**Med11 – Mediator of RNA polymerase II transcription subunit 11 in Mus musculus**

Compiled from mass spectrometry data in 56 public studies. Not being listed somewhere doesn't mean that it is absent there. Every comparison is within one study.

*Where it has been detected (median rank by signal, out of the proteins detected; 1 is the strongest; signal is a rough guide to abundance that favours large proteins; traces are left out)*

CD4+ T cells | no. 3000 of 5900 (2 studies, 2800 to 3200)
embryonic cerebral cortex | no. 3100 of 6200 (2 studies, 3000 to 3200)
Hepa 1-6 cells | no. 3400 of 6100 (2 studies, 2400 to 4300)
spinal cord macrophages | no. 3900 of 8400 (1 study)
lung fibroblasts | no. 3700 of 7100 (1 study)
spermatocytes | no. 3800 of 7000 (1 study)
hematopoietic progenitor cells | no. 3700 of 6600 (1 study)
CD8+ T cells | no. 3900 of 7100 (3 studies, 3500 to 4800)
C2C12 myotubes | no. 3400 of 5300 (2 studies, 2000 to 4900)
Th2 cells | no. 4000 of 7200 (1 study)
small cell lung cancer cells | no. 3600 of 5700 (1 study)
peritoneal macrophages | no. 3900 of 6800 (1 study)
neocortex | no. 3400 of 5100 (1 study)
hepatoma cells | no. 4500 of 8600 (1 study)
spinal cord stem cell cultures | no. 4400 of 7700 (1 study)
splenic red pulp macrophages | no. 4000 of 6400 (1 study)
cytotoxic T cells | no. 4100 of 6600 (3 studies, 3000 to 4400)
round spermatids | no. 4200 of 7000 (1 study)
embryonic stem cells | no. 4200 of 6800 (8 studies, middle half 2900 to 4500)
neuroblastoma tumor | no. 4700 of 8200 (2 studies, 3500 to 5800)
microglia | no. 4500 of 7400 (3 studies, 4000 to 5300)
embryonic fibroblasts | no. 5000 of 8800 (3 studies, 3800 to 5700)
T cells | no. 4600 of 7400 (1 study)
MutuDC cells | no. 4400 of 6400 (1 study)
cerebral cortex | no. 4300 of 6300 (1 study)
blood progenitor cells | no. 5100 of 8300 (1 study)
kidney | no. 4700 of 6800 (1 study)
spermatogonia | no. 5000 of 7300 (1 study)
testis | no. 5800 of 9500 (2 studies, 5700 to 5800)

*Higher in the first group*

B cells purified from lymph nodes of adult C57BL/6 mice; anti-IgM + anti-CD40 (40 h) vs naive: 3.8x (n=3)
B cells purified from lymph nodes of adult C57BL/6 mice; anti-IgM + anti-CD40 + IL-4 (40 h) vs naive: 2.9x (n=3)
B cells purified from lymph nodes of adult C57BL/6 mice; anti-IgM + IL-4 (40 h) vs naive: 2.9x (n=3)
primary CD4+ T cells from mice transduced with an empty vector; CD3/CD28 activation for 48 h vs non-stimulated, empty vector: 1.5x (n=4)
mouse embryonic fibroblasts and early iPSC colonies during reprogramming with Yamanaka factors; day 3 vs day 0 of reprogramming, CYLD-deficient: 2.3x (n=3)
mouse embryonic stem cell-derived gastruloids; 48 h vs 0 h: quantified only in 48 h (n=3)
mouse embryonic stem cell-derived gastruloids; 96 h vs 0 h: 1.6x (n=3)
immortalized mouse macrophages (wild type); LPS (24 h) vs untreated: 2.4x (n=3)
immortalized mouse macrophages with CRISPR MARCKS knockout; LPS (6 h) vs untreated, in MARCKS knockout cells: 3.5x (n=3)
immortalized mouse macrophages with CRISPR MARCKS knockout; LPS (24 h) vs untreated, in MARCKS knockout cells: 2.8x (n=3)
liver of mice; high-fat diet vs normal chow diet: 1.5x (n=8)
right ventricle of mice; Pkp2 conditional knockout vs control: 1.3x (n=5)

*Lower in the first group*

membrane fraction of bone marrow cells from INR leukemic mice co-cultured with bone marrow endothelial cells; Compound 27 Elovl1 inhibitor (7 days) vs vehicle: 3.6x (n=3)
brain of C57BL/6J mice; 4 weeks vs 1 week of age: 3.2x (n=9)
kidney of C57BL/6J mice; 4 weeks vs 1 week of age: 1.8x (n=10)
primary hepatocytes isolated from liver of adult male C57BL/6NTac mice and 2D-cultured vs liver of adult male C57BL/6NTac mice; 24 h 2D culture of primary hepatocytes vs whole liver: quantified only in Liver (n=8)
sorted male germ cells from mouse testis; zygotene vs leptotene spermatocytes: 2.2x (n=3)

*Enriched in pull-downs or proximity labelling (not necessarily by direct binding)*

streptavidin pull-downs from mouse embryonic stem cells expressing a p300 proximity-labelling fusion; biotin-labelled p300 proximity pull-down vs no-biotin control: quantified only in Plus biotin (n=6)
streptavidin pull-downs from mouse gastruloids expressing a p300 proximity-labelling fusion; biotin-labelled p300 proximity pull-down vs no-biotin control: quantified only in Plus biotin (n=3)